# TG 14:0_15:0_16:0

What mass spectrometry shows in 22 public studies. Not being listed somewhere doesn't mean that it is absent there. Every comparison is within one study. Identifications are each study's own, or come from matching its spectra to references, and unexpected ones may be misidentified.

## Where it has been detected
  left ventricle (Homo sapiens) [2 studies]
  MIA PaCa-2 cells (Homo sapiens) [2 studies]
  basal ganglia (Mus musculus) [2 studies]
  cerebellum (Mus musculus) [2 studies]
  cerebral cortex (Mus musculus) [2 studies]
  hippocampus (Mus musculus) [2 studies]
  hypothalamus (Mus musculus) [2 studies]
  medulla (Mus musculus) [2 studies]
  midbrain (Mus musculus) [2 studies]
  olfactory bulb (Mus musculus) [2 studies]
  pons (Mus musculus) [2 studies]
  thalamus (Mus musculus) [2 studies]
  17CM98 cells (Canis lupus familiaris) [1 study]
  Abram cells (Canis lupus familiaris) [1 study]
  Angus cells (Canis lupus familiaris) [1 study]
  Bliley cells (Canis lupus familiaris) [1 study]
  C2 cells (Canis lupus familiaris) [1 study]
  CML10C2 cells (Canis lupus familiaris) [1 study]
  CML6M cells (Canis lupus familiaris) [1 study]
  CMT12 cells (Canis lupus familiaris) [1 study]
  CMT27 cells (Canis lupus familiaris) [1 study]
  CTAC cells (Canis lupus familiaris) [1 study]
  Cindy-HSA cells (Canis lupus familiaris) [1 study]
  D17 cells (Canis lupus familiaris) [1 study]
  DH82 cells (Canis lupus familiaris) [1 study]
  Den-HSA cells (Canis lupus familiaris) [1 study]
  Gracie cells (Canis lupus familiaris) [1 study]
  HMPOS cells (Canis lupus familiaris) [1 study]
  Jones cells (Canis lupus familiaris) [1 study]
  Kinsey cells (Canis lupus familiaris) [1 study]
  McKinley cells (Canis lupus familiaris) [1 study]
  Moresco cells (Canis lupus familiaris) [1 study]
  Nike cells (Canis lupus familiaris) [1 study]
  OS24 cells (Canis lupus familiaris) [1 study]
  OSA8 cells (Canis lupus familiaris) [1 study]
  PARKS cells (Canis lupus familiaris) [1 study]
  SB cells (Canis lupus familiaris) [1 study]
  STSA-1 cells (Canis lupus familiaris) [1 study]
  Tyler1 cells (Canis lupus familiaris) [1 study]
  Tyler2 cells (Canis lupus familiaris) [1 study]
  Yamane cells (Canis lupus familiaris) [1 study]
  skeletal muscle (Danio rerio) [1 study]
  whole body (Haemonchus contortus) [1 study]
  bone (Homo sapiens) [1 study]
  superior frontal grey matter (Homo sapiens) [1 study]
  superior frontal white matter (Homo sapiens) [1 study]
  superior parietal grey matter (Homo sapiens) [1 study]
  superior parietal white matter (Homo sapiens) [1 study]
  A375 cells (Homo sapiens) [1 study]
  HCT116 spheroids (Homo sapiens) [1 study]
  HT-29 spheroids (Homo sapiens) [1 study]
  PANC-1 cells (Homo sapiens) [1 study]
  blood (Homo sapiens) [1 study]
  white adipose tissue (Homo sapiens) [1 study]
  brain (Mesocricetus auratus) [1 study]
  adrenal gland (Mus musculus) [1 study]
  brown adipose tissue (Mus musculus) [1 study]
  ear skin (Mus musculus) [1 study]
  kidney (Mus musculus) [1 study]
  skeletal muscle (Mus musculus) [1 study]
  small intestine (Mus musculus) [1 study]
  white adipose tissue (Mus musculus) [1 study]
  lung airways (Mus musculus) [1 study]
  blood serum (Mus musculus) [1 study]
  lung (Mus musculus) [1 study]
  bone marrow myeloid cells (Mus musculus) [1 study]
  pancreatic cancer cells (Mus musculus) [1 study]
  perigonadal white adipose tissue (Mus musculus) [1 study]

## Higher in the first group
  adipocyte-specific ATGL knockout vs control, in perigonadal white adipose tissue of adult mice: 1.6x (n=4)

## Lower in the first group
  house dust mite sensitization vs saline, filtered air, in microdissected lung airways of adult male BALB/c mice: 1.6x (n=8)